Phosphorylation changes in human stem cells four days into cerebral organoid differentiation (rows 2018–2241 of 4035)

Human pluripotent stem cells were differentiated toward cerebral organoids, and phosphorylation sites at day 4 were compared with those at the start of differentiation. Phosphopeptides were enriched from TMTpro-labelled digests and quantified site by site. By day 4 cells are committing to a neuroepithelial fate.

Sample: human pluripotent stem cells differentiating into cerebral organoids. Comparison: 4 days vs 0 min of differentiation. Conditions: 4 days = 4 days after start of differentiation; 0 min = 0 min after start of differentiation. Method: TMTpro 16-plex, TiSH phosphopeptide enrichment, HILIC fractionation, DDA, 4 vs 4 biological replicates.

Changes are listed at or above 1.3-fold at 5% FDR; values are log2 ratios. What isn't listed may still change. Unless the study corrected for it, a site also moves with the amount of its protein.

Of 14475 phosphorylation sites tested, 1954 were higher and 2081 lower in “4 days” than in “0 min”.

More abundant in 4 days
symbol	site	accession	protein	log2 fold change	replicates agreeing
MDC1	S1775	Q14676	Mediator of DNA damage checkpoint protein 1	+0.7	4/4
BCL9	S19	O00512	B-cell CLL/lymphoma 9 protein	+0.7	4/4
PHF2	S474	O75151	Lysine-specific demethylase PHF2	+0.7	4/4
ZFP91-CNTF	S83	A0A0A6YYC7	E3 ubiquitin-protein ligase ZFP91	+0.7	4/4
TBL1X	S45	O60907	F-box-like/WD repeat-containing protein TBL1X	+0.7	4/4
PPP1R9B	S100	Q96SB3	Neurabin-2	+0.7	4/4
WIPI2	S413	Q9Y4P8	WD repeat domain phosphoinositide-interacting protein 2	+0.7	4/4
TLE4	T334	Q04727	Transducin-like enhancer protein 4	+0.7	3/3
LATS1	S464	O95835	Serine/threonine-protein kinase LATS1	+0.7	4/4
PHIP	S1315	Q8WWQ0	PH-interacting protein	+0.7	2/2
TIAM1	S695	Q13009	Rho guanine nucleotide exchange factor TIAM1	+0.7	4/4
MACROH2A2	S129	Q9P0M6	Core histone macro-H2A.2	+0.7	4/4
NASP	T477	P49321	Nuclear autoantigenic sperm protein	+0.7	3/3
ZNF148	S784	Q9UQR1	Zinc finger protein 148	+0.7	3/3
DIP2B	S100	Q9P265	Disco-interacting protein 2 homolog B	+0.7	4/4
PARD3	S220	Q8TEW0	Partitioning defective 3 homolog	+0.7	2/2
RBMX	S165	P38159	RNA-binding motif protein, X chromosome	+0.7	4/4
TCEAL1	S28	Q15170	Transcription elongation factor A protein-like 1	+0.7	4/4
NKTR	T265	P30414	NK-tumor recognition protein	+0.7	2/2
MAP1B	T1633	P46821	Microtubule-associated protein 1B	+0.7	4/4
BCLAF3	S192	A2AJT9	BCLAF1 and THRAP3 family member 3	+0.7	4/4
ALPK3	S1204	Q96L96	Alpha-protein kinase 3	+0.7	3/3
H1-5	S116	P16401	Histone H1.5	+0.7	4/4
CLASP1	T574	Q7Z460	CLIP-associating protein 1	+0.7	4/4
CRACD	S1042	Q6ZU35	Capping protein-inhibiting regulator of actin dynamics	+0.7	4/4
NCOR1	S224	O75376	Nuclear receptor corepressor 1	+0.7	4/4
SLC2A1	S490	P11166	Solute carrier family 2, facilitated glucose transporter member 1	+0.7	4/4
BAIAP2	S454	Q9UQB8	BAR/IMD domain-containing adapter protein 2	+0.7	4/4
SRC	Y419	P12931	Proto-oncogene tyrosine-protein kinase Src	+0.7	2/2
BCL9	S18	O00512	B-cell CLL/lymphoma 9 protein	+0.7	2/2
RBM15B	S641	Q8NDT2	Putative RNA-binding protein 15B	+0.7	4/4
RNF2	S143	Q99496	E3 ubiquitin-protein ligase RING2	+0.7	4/4
NECTIN2	T410	Q92692	Nectin-2	+0.7	4/4
CETN2	T26	P41208	Centrin-2	+0.7	2/2
HNRNPM	S633	P52272	Heterogeneous nuclear ribonucleoprotein M	+0.7	3/3
VGLL4	S52	Q14135	Transcription cofactor vestigial-like protein 4	+0.7	4/4
ZBTB21	S411	Q9ULJ3	Zinc finger and BTB domain-containing protein 21	+0.7	4/4
H3C15	S58	Q71DI3	Histone H3.2	+0.7	3/3
DNM1	S774	Q05193	Dynamin-1	+0.7	4/4
PPP1R7	S24	Q15435	Protein phosphatase 1 regulatory subunit 7	+0.7	4/4
FGD1	S365	P98174	FYVE, RhoGEF and PH domain-containing protein 1	+0.7	2/2
RBMX	S58	P38159	RNA-binding motif protein, X chromosome	+0.7	4/4
TMPO	S159	P42167	Lamina-associated polypeptide 2, isoforms beta/gamma	+0.7	3/3
NCOR1	S2136	O75376	Nuclear receptor corepressor 1	+0.7	3/3
SH3BP5L	S378	Q7L8J4	SH3 domain-binding protein 5-like	+0.7	4/4
ATAT1	S276	Q5SQI0	Alpha-tubulin N-acetyltransferase 1	+0.7	4/4
KLF3	S71	P57682	Krueppel-like factor 3	+0.7	4/4
EPHA2	S901	P29317	Ephrin type-A receptor 2	+0.7	4/4
KIAA1671	S1800	Q9BY89	Uncharacterized protein KIAA1671	+0.7	3/3
SYNE2	S2781	Q8WXH0	Nesprin-2	+0.7	4/4
NARF	S29	Q9UHQ1	Nuclear prelamin A recognition factor	+0.7	4/4
CETN2	S20	P41208	Centrin-2	+0.7	4/4
RANBP2	T1513	P49792	E3 SUMO-protein ligase RanBP2	+0.7	3/3
PRP4K	S20	Q13523	Serine/threonine-protein kinase PRP4 homolog	+0.7	4/4
SIK2	S534	Q9H0K1	Serine/threonine-protein kinase SIK2	+0.7	4/4
SYMPK	S1171	Q92797	Symplekin	+0.7	3/3
CCSAP	S145	Q6IQ19	Centriole, cilia and spindle-associated protein	+0.7	4/4
AHNAK	S3305	Q09666	Neuroblast differentiation-associated protein AHNAK	+0.7	2/2
SUGP2	S573	Q8IX01	SURP and G-patch domain-containing protein 2	+0.7	3/3
RNF214	S27	Q8ND24	RING finger protein 214	+0.7	2/2
TSC2	S939	P49815	Tuberin	+0.7	4/4
NASP	T464	P49321	Nuclear autoantigenic sperm protein	+0.7	4/4
AGBL5	S809	Q8NDL9	Cytosolic carboxypeptidase-like protein 5	+0.7	3/3
TUT4	S1323	Q5TAX3	Terminal uridylyltransferase 4	+0.7	4/4
PIAS1	S503	O75925	E3 SUMO-protein ligase PIAS1	+0.7	4/4
ARGLU1	S94	Q9NWB6	Arginine and glutamate-rich protein 1	+0.7	4/4
ACIN1	T414	Q9UKV3	Apoptotic chromatin condensation inducer in the nucleus	+0.7	3/3
TTC33	T194	Q6PID6	Tetratricopeptide repeat protein 33	+0.7	4/4
PUM2	S182	Q8TB72	Pumilio homolog 2	+0.7	4/4
MAP7D3	S229	Q8IWC1	MAP7 domain-containing protein 3	+0.7	4/4
ZNF768	S160	Q9H5H4	Zinc finger protein 768	+0.7	4/4
RBM15B	S609	Q8NDT2	Putative RNA-binding protein 15B	+0.7	4/4
BET1	S50	O15155	BET1 homolog	+0.7	4/4
ARFIP1	S132	P53367	Arfaptin-1	+0.7	4/4
CASKIN1	S1257	Q8WXD9	Caskin-1	+0.7	3/3
CFL2	S3	Q9Y281	Cofilin-2	+0.7	4/4
RFX7	S381	A0A669KBM4	DNA-binding protein RFX7	+0.7	3/3
CEP170	S881	Q5SW79	Centrosomal protein of 170 kDa	+0.7	3/3
CCDC82	S220	Q8N4S0	Coiled-coil domain-containing protein 82	+0.7	4/4
ZNF608	S1453	Q9ULD9	Zinc finger protein 608	+0.7	4/4
RSRC2	T6	Q7L4I2	Arginine/serine-rich coiled-coil protein 2	+0.7	4/4
CCDC177	S424	Q9NQR7	Coiled-coil domain-containing protein 177	+0.7	4/4
SUCO	S1229	Q9UBS9	SUN domain-containing ossification factor	+0.7	3/3
MAP7D1	S86	Q3KQU3	MAP7 domain-containing protein 1	+0.7	4/4
SLC4A2	T309	P04920	Anion exchange protein 2	+0.7	4/4
RTN4	S107	Q9NQC3	Reticulon-4	+0.7	4/4
TRRAP	S2552	Q9Y4A5	Transformation/transcription domain-associated protein	+0.7	4/4
PARP1	S782	P09874	Poly [ADP-ribose] polymerase 1	+0.7	2/2
PKN2	S583	Q16513	Serine/threonine-protein kinase N2	+0.7	4/4
TBC1D14	S91	Q9P2M4	TBC1 domain family member 14	+0.7	3/3
NAV1	S763	Q8NEY1	Neuron navigator 1	+0.7	4/4
ZNF219	S684	Q9P2Y4	Zinc finger protein 219	+0.7	4/4
CTNND1	S349	O60716	Catenin delta-1	+0.7	4/4
TP53BP1	S1002	Q12888	TP53-binding protein 1	+0.7	4/4
AHI1	S1123	Q8N157	Jouberin	+0.7	2/2
MAP1A	S896	P78559	Microtubule-associated protein 1A	+0.7	4/4
PPFIA1	S242	Q13136	Liprin-alpha-1	+0.7	2/2
UBE2E3	S8	Q969T4	Ubiquitin-conjugating enzyme E2 E3	+0.7	2/2
NCOA2	S655	Q15596	Nuclear receptor coactivator 2	+0.7	3/3
BCLAF1	S345	Q9NYF8	Bcl-2-associated transcription factor 1	+0.7	4/4
NUP133	S57	Q8WUM0	Nuclear pore complex protein Nup133	+0.7	4/4
DNMBP	S659	Q6XZF7	Dynamin-binding protein	+0.7	4/4
BCL9	S278	O00512	B-cell CLL/lymphoma 9 protein	+0.7	4/4
AKAP8L	S283	Q9ULX6	A-kinase anchor protein 8-like	+0.7	4/4
ZNF292	S2154	O60281	Zinc finger protein 292	+0.7	2/2
POGZ	S1364	Q7Z3K3	Pogo transposable element with ZNF domain	+0.7	4/4
PSIP1	T134	O75475	PC4 and SFRS1-interacting protein	+0.7	4/4
ZC3HC1	S354	Q86WB0	Nuclear-interacting partner of ALK	+0.7	4/4
NEK3	S355	P51956	Serine/threonine-protein kinase Nek3	+0.7	4/4
MAP1B	S1260	P46821	Microtubule-associated protein 1B	+0.7	3/3
ZNF800	S595	Q2TB10	Zinc finger protein 800	+0.7	2/2
MYH11	S1065	P35749	Myosin-11	+0.7	2/2

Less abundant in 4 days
gene	site	accession	description	log2 fold change	replicates agreeing
COIL	T122	P38432	Coilin	-0.7	4/4
MIS18BP1	S761	Q6P0N0	Mis18-binding protein 1	-0.7	4/4
LRRFIP1	S521	Q32MZ4	Leucine-rich repeat flightless-interacting protein 1	-0.7	2/2
CHEK1	S280	O14757	Serine/threonine-protein kinase Chk1	-0.7	4/4
CHEK1	S286	O14757	Serine/threonine-protein kinase Chk1	-0.7	4/4
AEBP2	S390	Q6ZN18	Zinc finger protein AEBP2	-0.7	4/4
SLX9	T34	Q9NSI2	Ribosome biogenesis protein SLX9 homolog	-0.7	4/4
SRRM2	S1709	Q9UQ35	Serine/arginine repetitive matrix protein 2	-0.7	2/2
ZNF532	S456	Q9HCE3	Zinc finger protein 532	-0.7	4/4
TLN1	S425	Q9Y490	Talin-1	-0.7	4/4
AFDN	S1721	P55196	Afadin	-0.7	4/4
RIF1	S1422	Q5UIP0	Telomere-associated protein RIF1	-0.7	4/4
BCL9L	S750	Q86UU0	B-cell CLL/lymphoma 9-like protein	-0.7	4/4
NHSL1	S875	Q5SYE7	NHS-like protein 1	-0.7	4/4
PAK4	T187	O96013	Serine/threonine-protein kinase PAK 4	-0.7	4/4
PKP3	S238	Q9Y446	Plakophilin-3	-0.7	2/2
RAB3GAP1	S919	Q15042	Rab3 GTPase-activating protein catalytic subunit	-0.7	4/4
LAS1L	S238	Q9Y4W2	Ribosomal biogenesis protein LAS1L	-0.7	4/4
JMJD1C	S876	A0A1W2PNZ9	Probable JmjC domain-containing histone demethylation protein 2C	-0.7	4/4
PDXDC1	S722	Q6P996	Pyridoxal-dependent decarboxylase domain-containing protein 1	-0.7	4/4
TPPP	S160	O94811	Tubulin polymerization-promoting protein	-0.7	4/4
DTL	T429	Q9NZJ0	Denticleless protein homolog	-0.7	4/4
SYN3	S475	O14994	Synapsin-3	-0.7	4/4
PYM1	S6	Q9BRP8	Partner of Y14 and mago	-0.7	4/4
KIAA1109	S1305	A0A7P0T938	Bridge-like lipid transfer protein family member 1	-0.7	3/3
USP54	S1531	Q70EL1	Inactive ubiquitin carboxyl-terminal hydrolase 54	-0.7	3/3
MAP4	S60	P27816	Microtubule-associated protein	-0.7	3/3
EPB41L3	S88	Q9Y2J2	Band 4.1-like protein 3	-0.7	4/4
CARMIL1	S1360	Q5VZK9	F-actin-uncapping protein LRRC16A	-0.7	4/4
DDX21	S13	Q9NR30	Nucleolar RNA helicase 2	-0.7	4/4
HELB	S1058	Q8NG08	DNA helicase B	-0.7	4/4
PROSER2	S43	Q86WR7	Proline and serine-rich protein 2	-0.7	3/3
RRM2	T33	P31350	Ribonucleoside-diphosphate reductase subunit M2	-0.7	4/4
PLEKHA5	T814	Q9HAU0	Pleckstrin homology domain-containing family A member 5	-0.7	4/4
ORC1	T375	Q13415	Origin recognition complex subunit 1	-0.7	4/4
CALD1	S759	Q05682	Caldesmon	-0.7	4/4
CDCA3	T177	Q99618	Cell division cycle-associated protein 3	-0.7	3/3
MIS18BP1	S1104	Q6P0N0	Mis18-binding protein 1	-0.7	4/4
WASHC2A	S1114	Q641Q2	WASH complex subunit 2A	-0.7	3/3
DDX21	S121	Q9NR30	Nucleolar RNA helicase 2	-0.7	4/4
MTCL1	S306	Q9Y4B5	Microtubule cross-linking factor 1	-0.7	4/4
KIAA1033	S1158	A0A087X256	WASH complex subunit 7	-0.7	4/4
NFX1	S150	Q12986	Transcriptional repressor NF-X1	-0.7	4/4
DPYSL2	T509	Q16555	Dihydropyrimidinase-related protein 2	-0.7	4/4
ZYX	S281	Q15942	Zyxin	-0.7	4/4
RBMXL3	S117	Q8N7X1	RNA-binding motif protein, X-linked-like-3	-0.7	3/3
TACC3	S71	Q9Y6A5	Transforming acidic coiled-coil-containing protein 3	-0.7	4/4
ATF7IP	S445	Q6VMQ6	Activating transcription factor 7-interacting protein 1	-0.7	4/4
PKN3	T492	Q6P5Z2	Serine/threonine-protein kinase N3	-0.7	2/2
CARMIL1	S1315	Q5VZK9	F-actin-uncapping protein LRRC16A	-0.7	4/4
BEND3	S164	Q5T5X7	BEN domain-containing protein 3	-0.7	4/4
MAP4	S723	P27816	Microtubule-associated protein	-0.7	3/3
PDXDC1	T691	Q6P996	Pyridoxal-dependent decarboxylase domain-containing protein 1	-0.7	4/4
ANKHD1	T1538	Q8IWZ3	Ankyrin repeat and KH domain-containing protein 1	-0.7	4/4
TRIO	S2417	O75962	Triple functional domain protein	-0.7	4/4
AMOTL1	S828	Q8IY63	Angiomotin-like protein 1	-0.7	4/4
EHD1	S456	Q9H4M9	EH domain-containing protein 1	-0.7	2/2
RRBP1	S533	Q9P2E9	Ribosome-binding protein 1	-0.7	4/4
PCYT1B	S233	Q9Y5K3	Choline-phosphate cytidylyltransferase B	-0.7	3/3
DDX3X	S594	O00571	ATP-dependent RNA helicase DDX3X	-0.7	4/4
FAM83D	S462	Q9H4H8	Protein FAM83D	-0.7	4/4
NUFIP2	S572	Q7Z417	FMR1-interacting protein NUFIP2	-0.7	4/4
DNMT1	S127	P26358	DNA (cytosine-5)-methyltransferase 1	-0.7	4/4
ANK2	S1905	Q01484	Ankyrin-2	-0.7	4/4
DTNA	S560	Q9Y4J8	Dystrobrevin alpha	-0.7	4/4
POLR1G	T171	O15446	DNA-directed RNA polymerase I subunit RPA34	-0.7	3/3
PXN	S106	P49023	Paxillin	-0.7	3/3
TACC3	S434	Q9Y6A5	Transforming acidic coiled-coil-containing protein 3	-0.7	4/4
SPAG9	S311	O60271	C-Jun-amino-terminal kinase-interacting protein 4	-0.7	3/3
FTH1	S183	P02794	Ferritin heavy chain	-0.7	3/3
ERP29	Y66	P30040	Endoplasmic reticulum resident protein 29	-0.7	2/2
DNTTIP2	S434	Q5QJE6	Deoxynucleotidyltransferase terminal-interacting protein 2	-0.7	3/3
UTP11	S241	Q9Y3A2	Probable U3 small nucleolar RNA-associated protein 11	-0.7	4/4
BUB1B	S435	O60566	Mitotic checkpoint serine/threonine-protein kinase BUB1 beta	-0.7	2/2
PLEKHA5	S382	Q9HAU0	Pleckstrin homology domain-containing family A member 5	-0.7	4/4
USP8	S434	P40818	Ubiquitin carboxyl-terminal hydrolase 8	-0.7	3/3
SRRM2	T2092	Q9UQ35	Serine/arginine repetitive matrix protein 2	-0.7	4/4
KIAA1468	S182	A0A2R8Y566	LisH domain and HEAT repeat-containing protein KIAA1468	-0.7	3/3
KIF21B	S1285	O75037	Kinesin-like protein KIF21B	-0.7	3/3
RRP15	S11	Q9Y3B9	RRP15-like protein	-0.7	3/3
RIF1	S2260	Q5UIP0	Telomere-associated protein RIF1	-0.7	3/3
GPRIN1	S452	Q7Z2K8	G protein-regulated inducer of neurite outgrowth 1	-0.7	4/4
RIF1	S1236	Q5UIP0	Telomere-associated protein RIF1	-0.7	4/4
NOP14	S96	P78316	Nucleolar protein 14	-0.7	4/4
FAM178A	T551	A0A3B3IRS8	Protein FAM178A	-0.7	4/4
LMNA	S392	P02545	Prelamin-A/C	-0.7	4/4
DYNC1LI1	S398	Q9Y6G9	Cytoplasmic dynein 1 light intermediate chain 1	-0.7	4/4
KMT2B	T278	Q9UMN6	Histone-lysine N-methyltransferase 2B	-0.7	4/4
NFKB2	S222	Q00653	Nuclear factor NF-kappa-B p100 subunit	-0.7	3/3
KRT8	S37	P05787	Keratin, type II cytoskeletal 8	-0.7	4/4
TJP2	S266	Q9UDY2	Tight junction protein 2	-0.7	4/4
TOP2A	S1393	P11388	DNA topoisomerase 2-alpha	-0.7	3/3
AKAP12	S286	Q02952	A-kinase anchor protein 12	-0.7	4/4
SKA2	S101	Q8WVK7	Spindle and kinetochore-associated protein 2	-0.7	4/4
NUP153	S1463	P49790	Nuclear pore complex protein Nup153	-0.7	4/4
SRSF4	S482	Q08170	Serine/arginine-rich splicing factor 4	-0.7	3/3
CDH1	S793	P12830	Cadherin-1	-0.7	3/3
KRT18	S18	P05783	Keratin, type I cytoskeletal 18	-0.7	3/3
DNAAF2	S773	Q9NVR5	Protein kintoun	-0.7	4/4
CARMIL1	S122	Q5VZK9	F-actin-uncapping protein LRRC16A	-0.7	4/4
MELK	S505	Q14680	Maternal embryonic leucine zipper kinase	-0.7	4/4
ASCC3	S2195	Q8N3C0	Activating signal cointegrator 1 complex subunit 3	-0.7	3/3
ANKHD1	S1670	Q8IWZ3	Ankyrin repeat and KH domain-containing protein 1	-0.7	4/4
MAP7D3	S185	Q8IWC1	MAP7 domain-containing protein 3	-0.7	4/4
HMGCS1	T490	Q01581	Hydroxymethylglutaryl-CoA synthase, cytoplasmic	-0.7	4/4
ZGRF1	S877	Q86YA3	Protein ZGRF1	-0.7	4/4
CC2D1A	S455	Q6P1N0	Coiled-coil and C2 domain-containing protein 1A	-0.7	4/4
INADL	S645	A0A2R8Y549	InaD-like protein	-0.7	3/3
ADCY9	S1307	O60503	Adenylate cyclase type 9	-0.7	3/3
RYBP	T215	Q8N488	RING1 and YY1-binding protein	-0.7	2/2
HNRNPU	T286	Q00839	Heterogeneous nuclear ribonucleoprotein U	-0.7	2/2
TRIOBP	S1955	Q9H2D6	TRIO and F-actin-binding protein	-0.7	4/4